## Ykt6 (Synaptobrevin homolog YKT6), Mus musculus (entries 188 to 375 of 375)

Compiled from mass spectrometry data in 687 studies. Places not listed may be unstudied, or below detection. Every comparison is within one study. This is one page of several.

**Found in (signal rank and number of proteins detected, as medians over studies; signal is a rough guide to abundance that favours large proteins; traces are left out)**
- reticulocytes  #1100 of 1900 (1 study)
- suprachiasmatic nucleus  #960 of 1500 (1 study)
- embryonic stem cells  #1800 of 5000 (23 studies, middle half 1600 to 2600)
- intestine  #1900 of 6000 (4 studies, 850 to 3000)
- lung adenocarcinoma cells  #1900 of 5500 (1 study)
- mammary tumor cells  #1300 of 2800 (2 studies, 910 to 1700)
- retina  #1700 of 4500 (9 studies, middle half 1400 to 2000)
- J774A.1 cells  #1900 of 5900 (1 study)
- oocytes and preimplantation embryos  #1300 of 2600 (1 study)
- 1-cell embryo  #1000 of 1500 (1 study)
- metaphase II oocytes  #1000 of 1600 (1 study)
- medial forebrain bundle  #990 of 1500 (1 study)
- muscle-tendon junction  #1500 of 3400 (1 study)
- lymph node T cells  #2200 of 7000 (1 study)
- motor cortex  #1200 of 2100 (1 study)
- skin  #1300 of 2600 (4 studies, 1000 to 1800)
- caudate putamen  #1000 of 1500 (1 study)
- femur  #2100 of 6200 (1 study)
- marginal zone B cells  #1900 of 4900 (1 study)
- splenic marginal zone B cells  #1900 of 4900 (1 study)
- pelvis  #2100 of 6100 (1 study)
- forearm bone  #2100 of 6400 (1 study)
- skeletal muscle  #1600 of 3600 (11 studies, middle half 1500 to 1900)
- podocytes  #1600 of 3500 (1 study)
- Ba/F3 cells  #1900 of 4900 (3 studies, 1400 to 2000)
- right atrium  #2000 of 5500 (1 study)
- lung fibroblasts  #2300 of 7100 (1 study)
- kidney (Mus musculus with Mouse kidney parvovirus)  #1200 of 2100 (1 study)
- blood plasma  #1300 of 2400 (1 study)
- gastrocnemius muscle  #1600 of 3400 (5 studies, 1000 to 1800)
- colon epithelial cells  #1900 of 4700 (5 studies, 930 to 2700)
- dentate gyrus  #1700 of 3800 (2 studies, 1400 to 2000)
- bone marrow monocytes  #1800 of 4100 (1 study)
- 2-cell embryo  #1300 of 2200 (1 study)
- oocytes  #1700 of 3900 (3 studies, 1000 to 2600)
- brain endothelial cells  #1800 of 4300 (5 studies, 1100 to 2200)
- colon  #1700 of 3700 (10 studies, middle half 1400 to 1900)
- fibroblasts  #2200 of 6400 (2 studies, 1300 to 3200)
- pre-B cells  #1600 of 3000 (2 studies, 1300 to 1800)
- embryo  #2100 of 5400 (2 studies, 1900 to 2200)
- cardiac endothelial cells  #1300 of 2100 (1 study)
- muscle stem cells  #2200 of 5900 (2 studies, 1500 to 2800)
- Pfa1 embryonic fibroblasts  #1500 of 2800 (1 study)
- NCU10K cells  #1700 of 3600 (1 study)
- calvaria  #1900 of 4600 (1 study)
- intestinal epithelial cells  #2500 of 7300 (1 study)
- tendon  #1700 of 3600 (1 study)
- AML cells  #2200 of 5600 (1 study)
- heart  #1900 of 4300 (26 studies, middle half 1600 to 2200)
- aorta  #1900 of 4000 (4 studies, 1100 to 2300)
- liver  #2200 of 5300 (68 studies, middle half 1700 to 2400)
- brown adipose tissue  #2000 of 4600 (9 studies, middle half 1500 to 2100)
- mesangial cells  #1800 of 3500 (1 study)
- cerebrospinal fluid  #1300 of 1900 (1 study)
- forebrain excitatory neurons  #2000 of 4700 (1 study)
- blood progenitor cells  #2700 of 8300 (1 study)
- tibialis anterior muscle  #1500 of 2500 (2 studies, 1200 to 1900)
- late 2-cell embryo  #2200 of 5200 (2 studies, 1400 to 3000)
- immortalized bone marrow-derived macrophages  #2200 of 5100 (3 studies, 1900 to 2300)
- full-grown oocytes  #1800 of 3400 (1 study)
- bone marrow-derived dendritic cells  #1800 of 3200 (1 study)
- CGR8 cells  #2400 of 6000 (1 study)
- primary myoblasts  #2200 of 5000 (2 studies, 1600 to 2800)
- liver endothelial cells  #2000 of 4100 (1 study)
- CT26 cells  #1400 of 2100 (1 study)
- superior mesenteric artery  #1600 of 2400 (1 study)
- small intestine  #2400 of 6000 (2 studies, 1700 to 3100)
- sperm  #2100 of 4600 (2 studies, 1800 to 2500)
- GT1-7 cells  #1900 of 3700 (1 study)
- MIN6 cells  #2400 of 5600 (2 studies, 1800 to 2900)
- left ventricle  #2200 of 4800 (5 studies, 1600 to 2500)
- neuroblastoma tumor  #2900 of 8200 (2 studies, 1600 to 4200)
- blastocyst  #2100 of 4400 (3 studies, 1800 to 3300)
- BMA3.1A7 cells  #2400 of 5500 (1 study)
- pluripotent stem cells  #2700 of 7000 (1 study)
- activated CD4+ T cells  #2200 of 4600 (2 studies, 2200 to 2300)
- E0771 cells  #2600 of 6000 (1 study)
- iKras PDAC cells  #2400 of 5100 (1 study)
- late 1-cell embryo  #2400 of 5200 (2 studies, 1700 to 3200)
- cecum  #2200 of 4200 (1 study)
- retinal progenitor cells  #2300 of 4700 (1 study)
- 4-cell embryo  #2000 of 3600 (2 studies, 1300 to 2700)
- pancreatic cancer cells  #2900 of 7100 (1 study)
- right ventricle  #2400 of 4900 (3 studies, 1900 to 2600)
- hepatocytes  #2900 of 7100 (2 studies, 2200 to 3600)
- small intestine epithelium  #2400 of 4900 (1 study)
- heart infarct border zone  #1900 of 2900 (1 study)
- naive CD4+ T cells  #1900 of 3100 (3 studies, 1100 to 2500)
- 8-cell embryo  #2200 of 3900 (2 studies, 1500 to 2900)
- spleen T cells  #2100 of 3300 (1 study)
- preMegE bone marrow progenitors  #2300 of 4200 (1 study)
- osteoclasts  #2100 of 3400 (1 study)
- T-cell blasts  #2300 of 4100 (1 study)
- left atrium  #2700 of 5300 (2 studies, 1900 to 3400)
- muscle  #2200 of 3500 (2 studies, 2100 to 2200)
- peritoneal mast cells  #2600 of 4700 (1 study)
- preCFU-E bone marrow progenitors  #2500 of 4400 (1 study)
- fetal liver HSPCs  #2300 of 3800 (1 study)
- Th17 cells  #2600 of 4600 (2 studies, 1600 to 3500)
- reprogrammed hepatocytes  #2400 of 3800 (1 study)
- peritoneal exudate cells  #2700 of 4700 (1 study)
- hippocampal graft (Homo sapiens with Mus musculus)  #4000 of 7600 (1 study)
- colon (Mus musculus with Citrobacter rodentium)  #3100 of 4700 (1 study)
- bone marrow inflammatory monocytes  #3800 of 6700 (1 study)
- hepatoma cells  #4300 of 8600 (1 study)
- mIMCD3 cells  #3800 of 5400 (1 study)
- ML-1 cells  #4400 of 7000 (1 study)

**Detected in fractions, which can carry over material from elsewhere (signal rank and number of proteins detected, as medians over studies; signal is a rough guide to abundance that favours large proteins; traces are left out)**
- brain microvessels, microvascular fragments  #230 of 9100 (1 study)
- lung, extracellular vesicles  #290 of 3600 (1 study)
- cortical neuron neurites, neurites  #440 of 4500 (1 study)
- hippocampus, cytosol  #880 of 7800 (1 study)
- cortical cultures, culture medium (Mus musculus with Human alphaherpesvirus 1)  #510 of 2600 (1 study)
- cortical cultures, culture medium  #530 of 2500 (1 study)
- gastrocnemius muscle, soluble fraction  #700 of 4300 (1 study)
- cerebral cortex, cytosol  #1000 of 8200 (1 study)
- dermal microvascular endothelial cells, extracellular vesicles  #640 of 3300 (1 study)
- embryonic fibroblasts, cytoplasm  #500 of 2000 (1 study)
- cortical neuron soma, soma  #880 of 5800 (1 study)
- cerebral cortex, synaptosomes  #980 of 6400 (2 studies, 930 to 1000)
- MC38 cells, culture medium  #510 of 1800 (1 study)
- striatum, synaptosomes  #1100 of 7800 (1 study)
- stem cells, chromatin  #820 of 4300 (1 study)
- gonadal white adipocytes, culture medium  #1100 of 6900 (1 study)
- frontal cortex, synaptosomes  #750 of 3100 (1 study)
- hepatic stellate cells, cytosol  #780 of 3100 (1 study)
- C2C12 cells, cytoplasm  #1200 of 6900 (1 study)
- brain and spinal cord, myelin  #940 of 4400 (1 study)
- T-cell blasts, exosomes  #840 of 3500 (1 study)
- MH-S cells, extracellular vesicles  #950 of 4300 (1 study)
- bone marrow, cytoplasm  #1300 of 7300 (1 study)
- brain, membranes  #1100 of 4600 (1 study)
- astrocytes, culture medium  #950 of 3400 (1 study)
- hepatic stellate cells, membranes  #1000 of 3900 (1 study)
- hippocampus, synaptosomes  #1200 of 5000 (3 studies, 1000 to 1200)
- heart left ventricle, soluble fraction  #1300 of 5500 (1 study)
- small intestinal epithelial cells, cytosol  #1400 of 4900 (1 study)
- bone marrow, membranes  #2000 of 8900 (1 study)
- lung, nuclear extract  #2000 of 7400 (1 study)
- kidney, nuclear extract  #2000 of 7200 (1 study)
- cerebral cortex, synaptoneurosomes  #2300 of 8600 (1 study)

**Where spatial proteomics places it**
- cytosol  E14TG2a cells, RAW264.7 cells

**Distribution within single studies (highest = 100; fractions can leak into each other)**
- left atrium 100, right atrium 88, left ventricle 49, right ventricle 46
- brain 100, kidney 52, liver 45
- cultured microglia 100, microglia 99, BV-2 cells 44
- brain 100, kidney 62, liver 51
- stomach 100, brain 95, lung 72, subcutaneous white adipose tissue 64, down to liver 20
- dorsal spinal cord 100, paw skin 87, sciatic nerve 72, dorsal root ganglion 48
- fractions of neural stem cells: whole 100, cytosol 37, nucleus 27

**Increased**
- mouse E14Tg2a embryonic stem cells | serum/LIF steady state vs 2iL ground state | 1.6× (n=3)
- mouse E14Tg2a embryonic stem cells | epiblast-like stem cells (72 h) vs 2iL ground state | 1.6× (n=3)
- mouse E14Tg2a embryonic stem cells | 2iL to serum/LIF for 3 days vs 2iL | 1.6× (n=3)
- mouse E14Tg2a embryonic stem cells | 2iL to serum/LIF for 7 days vs 2iL | 1.5× (n=3)
- neutrophils differentiated from mouse Hoxb8 cells for 4 days vs mouse Hoxb8 cell-derived progenitors, before differentiation | day 4 neutrophils vs day 0 progenitors, control cells | 1.9× (n=3)
- immortalized bone-marrow-derived macrophages from mice | Pam3CSK4 (100 ng/mL, 6 h) vs untreated | 1.5× (n=3)
- whole lenses of postnatal day 1 C57BL/6J mice vs whole lenses of embryonic day 15.5 C57BL/6J mice | postnatal day 1 vs embryonic day 15.5, wild type | 1.3× (n=3)
- quiescent primary lung fibroblasts from mice, grown to confluence in culture | 32 °C vs 37 °C, both in 350 mOsm/l medium | 1.3× (n=2)
- mouse NIH-3T3 fibroblasts | valinomycin vs vehicle | quantified only in Valinomycin (n=3)

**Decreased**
- primary B cells from mouse lymph nodes | activated vs naive | 1.6× (n=3)
- mouse embryonic fibroblasts and early iPSC colonies during reprogramming with Yamanaka factors | CYLD-deficient vs wild-type, day 3 of reprogramming | 2.3× (n=3)
- mouse embryonic fibroblasts and early iPSC colonies during reprogramming with Yamanaka factors | CYLD-deficient vs wild-type, day 4 of reprogramming | 3.5× (n=3)
- matrix vesicles isolated from extracellular matrix of MC3T3-E1 mouse osteoblast cultures | day 21 vs day 7 of osteogenic differentiation | 1.4× (n=3)
- cultured NG2-positive pericytes from mouse skin | siRNA knockdown vs negative control siRNA | 1.5× (n=3)
- synaptic membrane fraction from striatum of mice | glutamatergic neuron-specific Fbxo7 knockout vs wild type | 1.6× (n=3)

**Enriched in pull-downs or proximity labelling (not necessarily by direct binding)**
- streptavidin pull-downs of V5-FZD4-BioID from mouse bEnd.3 brain endothelial cells vs streptavidin pull-downs of GFP-BioID from mouse bEnd.3 brain endothelial cells | FZD4-BioID pull-down vs GFP-BioID pull-down | 11× (n=2)
- streptavidin pull-downs from mouse HT-22 hippocampal cells | BACE1-BirA (24 h biotin) vs sham-transfected control (48 h biotin) | quantified only in BACE1-BirA 24 h (n=3)
- streptavidin pull-downs from mouse HT-22 hippocampal cells | BACE1-BirA (48 h biotin) vs sham-transfected control (48 h biotin) | quantified only in BACE1-BirA 48 h (n=3)
- benzonase-treated chromatin immunoprecipitates from formaldehyde-crosslinked liver of C57BL/6N mice | PROX1 pull-down vs IgG control, with benzonase | 2.2× (n=4)
- streptavidin pull-downs from plantar paw skin of adult mice fed biotin water | Advillin-Cre TurboID vs Cre-negative control, both given biotin water | quantified only in TurboID peripheral terminals (n=9)

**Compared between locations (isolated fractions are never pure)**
- Mus musculus | brain capillary fraction vs whole brain lysate | 5.2× lower (n=4)
- Mus musculus | isolated brain endothelial cells vs full brain tissue | 2.2× lower (n=4)
- Mus musculus | cerebellum vs frontal cortex | 1.5× lower (n=8)
- Mus musculus | GFP-positive interneurons vs GFP-negative cells, both from sham mice | 1.7× lower (n=6)
- Mus musculus | dorsal spinal cord vs dorsal root ganglia | 2.1× higher (n=6)
- Mus musculus | kidney vs brain | 2× lower (n=2)
- Mus musculus | kidney vs brain | 1.7× lower (n=2)
- Mus musculus nuclear extract | kidney vs liver, ZT4 | 3× higher (n=3)
- heart tissue of mice | left atrium vs left ventricle | 1.9× higher (n=3)
- Mus musculus | liver vs brain | 2.2× lower (n=2)
- Mus musculus | liver vs brain | 2× lower (n=2)
- Mus musculus | mesangial cells vs endothelial cells | 1.6× lower (n=5)
- mouse neural stem cells | nucleus vs whole cell input | 3.7× lower (n=4)
- Mus musculus | outer nuclear layer vs photoreceptor segments, in control mice | 1.5× lower (n=6)
- heart tissue of mice | right atrium vs right ventricle | 1.7× higher (n=3)
- Mus musculus | epithelial cell-enriched fraction vs whole jejunum tissue | 9.1× lower (n=9)
- Mus musculus T-cell blasts | TIS vs parental cell lysate | 3.8× higher (n=3)
- Mus musculus T-cell blasts | exosomes vs parental cell lysate | 10× higher (n=3)
- Mus musculus T-cell blasts | exosomes vs parental cell lysate | 6.4× higher (n=3)

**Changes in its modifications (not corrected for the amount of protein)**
- Y64 phosphotyrosine (Q9CQW1): mouse NMuMG mammary epithelial cells stably expressing the indicated construct | Fgfr2 lacking exon 18 vs full-length Fgfr2 | 2× higher (n=3)